# Mus musculus Serine/threonine-protein kinase 11-interacting protein (Stk11ip) [Q3TAA7]

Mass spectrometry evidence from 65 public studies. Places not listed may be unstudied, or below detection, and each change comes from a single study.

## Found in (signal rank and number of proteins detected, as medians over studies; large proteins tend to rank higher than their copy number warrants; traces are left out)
- mIMCD3 cells  #1700 of 5400 (1 study)
- kidney glomerulus  #2300 of 8800 (1 study)
- osteoclasts  #2100 of 3400 (1 study)
- B cells  #3100 of 6800 (2 studies, 2700 to 3500)
- bone marrow monocytes  #2400 of 4100 (1 study)
- spermatogonia  #2800 of 4600 (1 study)
- bone marrow-derived macrophages  #3300 of 6400 (4 studies, 2200 to 4400)
- preosteoclasts  #3100 of 5600 (1 study)
- splenic red pulp macrophages  #3300 of 6400 (1 study)
- liver-recruited macrophages  #2800 of 4600 (1 study)
- cortical neurons  #3900 of 8600 (1 study)
- peritoneal mast cells  #2900 of 4700 (1 study)
- mini-oocytes  #3300 of 6000 (1 study)
- Th17 cells  #3400 of 6000 (1 study)
- microglia  #3700 of 7200 (4 studies, 2800 to 5700)
- spinal cord macrophages  #4100 of 8400 (1 study)
- activated B cells  #3900 of 7800 (2 studies, 3000 to 4900)
- MH22a cells  #3500 of 6300 (1 study)
- testis  #4200 of 8900 (2 studies, 3800 to 4700)
- peritoneal macrophages  #3900 of 6800 (1 study)
- podocytes  #4100 of 7400 (1 study)
- MIN6 cells  #4300 of 8300 (1 study)
- kidney  #4600 of 9400 (2 studies, 3800 to 5400)
- peritoneal exudate cells  #3300 of 4700 (1 study)
- Th2 cells  #4200 of 7200 (1 study)
- lung  #4800 of 8800 (2 studies, 3800 to 5800)
- fibroblasts  #4700 of 7900 (1 study)
- liver  #5000 of 9000 (2 studies, 3800 to 6300)
- embryonic fibroblasts  #5100 of 9000 (1 study)
- IMG microglial cells  #4900 of 8100 (1 study)
- CD8+ T cells  #4700 of 7400 (2 studies, 4000 to 5300)
- brain  #5200 of 8800 (2 studies, 4000 to 6400)
- BV-2 cells  #5000 of 8100 (1 study)
- CD4+ T cells  #4800 of 7400 (2 studies, 4400 to 5200)
- primary neurons  #5700 of 9200 (1 study)
- B16-F10 cells  #5100 of 7400 (1 study)
- visceral adipose tissue  #5800 of 8700 (1 study)
- subcutaneous adipose tissue  #5800 of 8700 (1 study)
- dorsal root ganglion  #5900 of 8800 (2 studies, 4900 to 6800)
- thalamus  #5900 of 8800 (1 study)

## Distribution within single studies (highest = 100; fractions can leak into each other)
- fractions of 4T1 cells: blebbisomes 100, motile vesicles 83, 2800 g pellet 49, large extracellular vesicles 36, down to small extracellular vesicles 23

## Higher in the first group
- cytoplasmic fraction of bone marrow cells from INR leukemic mice co-cultured with bone marrow endothelial cells | Compound 27 Elovl1 inhibitor (5 days) vs vehicle | 2× (n=3)
- hearts of adult C57BL/6J mice | Alpk3 W1538X mutant (control AAV9) vs wild type | 2.4× (n=5)
- liver of mice | CDAHFD vs regular chow | 1.6× (n=6)
- liver of mice | liver-specific Lonp1 knockout vs wild type | 1.9× (n=3)
- liver of mice | high-fat diet vs normal chow diet | 1.9× (n=8)
- acutely isolated (CD11b MACS) microglia from mice | Cln3Δex7/8 homozygous vs control, at 3 months of age | 2.4× (n=5)
- acutely isolated (CD11b MACS) microglia from mice | Cln3Δex7/8 homozygous vs control, at 12 months of age | 1.5× (n=4)
- oocyte-like cells (mini-oocytes) induced in culture from mouse embryonic stem cells vs fully grown oocytes collected from ovaries of mice | 4F mini-oocytes (day 21) vs in vivo fully grown oocytes | 2.4× (n=3)
- oocyte-like cells (mini-oocytes) induced in culture from mouse embryonic stem cells vs fully grown oocytes collected from ovaries of mice | 8F mini-oocytes (day 21) vs in vivo fully grown oocytes | 2.1× (n=3)
- sorted male germ cells from mouse testis | zygotene vs leptotene spermatocytes | 1.5× (n=3)

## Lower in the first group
- primary B cells from mouse lymph nodes, activated in culture | LPS + IL-4 stimulation vs naive | 2.2× (n=3)
- primary B cells from mouse lymph nodes | activated vs naive | 3× (n=3)
- CD19+ B cells sorted from lymph nodes of adult C57BL/6 mice | LPS and IL-4 (24 h) vs naive | 2× (n=3)
- B cells purified from lymph nodes of adult C57BL/6 mice | anti-CD40 (40 h) vs naive | 2× (n=3)
- B cells purified from lymph nodes of adult C57BL/6 mice | anti-CD40 + IL-4 (40 h) vs naive | 3.4× (n=3)
- B cells purified from lymph nodes of adult C57BL/6 mice | anti-IgM (40 h) vs naive | 5.4× (n=3)
- B cells purified from lymph nodes of adult C57BL/6 mice | anti-IgM + anti-CD40 (40 h) vs naive | 5.8× (n=3); this study has 2 more such comparisons
- kidney of C57BL/6J mice | 4 weeks vs 1 week of age | 3.2× (n=10)
- cultured primary mouse mast cells | IL-4 vs untreated | 1.6× (n=4)
- cultured primary mouse mast cells | IgE and IL-4 vs untreated | 1.5× (n=4)
- in vitro polarised CD4+ T cells from spleen and lymph nodes of mice | pathogenic Th2 (TSLP + anti-GITR) vs classical Th2 polarisation, in HDAC1 knockout cells | 1.3× (n=4)

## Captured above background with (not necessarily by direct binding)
- anti-HA pull-downs from immortalized mouse embryonic fibroblasts | LysoTag lysosome IP vs mock IP, VPS35 D620N | 14× (n=6)
- anti-HA pull-downs from homozygous VPS35 D620N knock-in mouse embryonic fibroblasts | LysoTag lysosome IP vs mock IP | 17× (n=6)
- lysosome immunoprecipitates from liver of adult mice | LysoTag (L+) lysosome IP vs control (L-) IP | 33× (n=3)
- anti-HA lysosome immunoprecipitates from mouse Neuro-2a neuroblastoma cells | TMEM192-3xHA anti-HA LysoIP vs untagged background, cells without human APOE | 46× (n=3)
- anti-HA lysosome immunoprecipitates from mouse Neuro-2a neuroblastoma cells | TMEM192-3xHA anti-HA LysoIP vs untagged background, cells expressing human APOE3 | 70× (n=3)
- anti-HA lysosome immunoprecipitates from mouse Neuro-2a neuroblastoma cells | TMEM192-3xHA anti-HA LysoIP vs untagged background, cells expressing human APOE4 | 44× (n=3)

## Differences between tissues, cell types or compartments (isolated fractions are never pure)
- extracellular vesicles from mouse 4T1 breast cancer cells | MoVes vs small EVs | 3.2× higher (n=3)
- Mus musculus bone marrow monocytes | CD11b-high vs CD11b-low precursors, both from control mice | 1.7× lower (n=4)
- Mus musculus | kidney vs brain | 1.4× higher (n=2)

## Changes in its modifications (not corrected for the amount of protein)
- S388 phosphorylation (Q3TAA7): mouse 3T3-L1 adipocytes differentiated in culture | TNF vs untreated, both insulin-stimulated | 2.1× lower (n=4)
- S388 phosphorylation (Q3TAA7): mouse Ba/F3 pro-B cells expressing JAK2 | EPO vs untreated, wild-type JAK2 | 1.7× higher (n=4)
- S388 phosphorylation (Q3TAA7): mouse Ba/F3 pro-B cells expressing JAK2 V617F | MEK inhibitor vs DMSO | quantified only in DMSO (n=4)
- S388 phosphorylation (Q3TAA7): mouse embryonic stem cells (E14TG2a) differentiated towards epiblast-like cells | 72 h of epiblast-like cell induction vs untreated | 2.3× lower (n=4)
- S388 phosphorylation (Q3TAA7): mouse embryonic stem cells grown in SILAC medium | etoposide (0.5 µM, 4 h) vs untreated | 1.5× lower (n=2)
- S388 phosphorylation (Q3TAA7): quiescent primary lung fibroblasts from mice, grown to confluence in culture | 450 mOsm/l medium vs 350 mOsm/l control, both at 37 °C | 1.6× higher (n=2)
- S393 phosphorylation (Q3TAA7): ULK1/ULK2 double knockout mouse embryonic fibroblasts | HBSS starvation (1 h) vs fed DMEM, in ULK1-re-expressing cells | 2.1× higher (n=5)
- S393 phosphorylation (Q3TAA7): mouse embryonic stem cells (E14TG2a) differentiated towards epiblast-like cells | 72 h of epiblast-like cell induction vs untreated | 2.7× lower (n=4)
- S405 phosphorylation (Q3TAA7): ULK1/ULK2 double knockout mouse embryonic fibroblasts | HBSS starvation (1 h) vs fed DMEM, in ULK1-re-expressing cells | 5.2× lower (n=5)
- S422 phosphorylation (Q3TAA7): 3T3-L1 adipocytes differentiated in culture from fibroblasts | insulin stimulation vs no insulin, both untreated | 6.7× higher (n=4)
- S444 phosphorylation (Q3TAA7): 3T3-L1 adipocytes differentiated in culture from fibroblasts | BCNU and auranofin (2 h) vs untreated, both stimulated with insulin | 2× lower (n=4)
- S444 phosphorylation (Q3TAA7): 3T3-L1 adipocytes differentiated in culture from fibroblasts | insulin stimulation vs no insulin, both untreated | 4.9× higher (n=4)
- S444 phosphorylation (Q3TAA7): mouse 3T3-L1 adipocytes differentiated in culture | insulin (100 nM, 10 min) vs no insulin, in control cells | 9× higher (n=6)
- S444 phosphorylation (Q3TAA7): mouse 3T3-L1 adipocytes differentiated in culture | insulin (100 nM, 10 min) vs no insulin, in dexamethasone-treated cells | 11× higher (n=4)
- S444 phosphorylation (Q3TAA7): mouse 3T3-L1 adipocytes differentiated in culture | insulin (100 nM, 10 min) vs no insulin, in MPQ-treated cells | quantified only in MPQ insulin (n=4)
- S444 phosphorylation (Q3TAA7): mouse 3T3-L1 adipocytes differentiated in culture | chronic insulin vs untreated, both insulin-stimulated | 3.4× lower (n=4)
- S444 phosphorylation (Q3TAA7): ULK1/ULK2 double knockout mouse embryonic fibroblasts | HBSS starvation (1 h) vs fed DMEM, in ULK1-re-expressing cells | 5× lower (n=5)
- S444 phosphorylation (Q3TAA7): quiescent primary lung fibroblasts from mice, grown to confluence in culture | 32 °C vs 37 °C, both in 350 mOsm/l medium | 1.4× higher (n=2)
- S447 phosphorylation (Q3TAA7): 3T3-L1 adipocytes differentiated in culture from fibroblasts | BCNU and auranofin (2 h) vs untreated, both stimulated with insulin | 1.8× lower (n=4)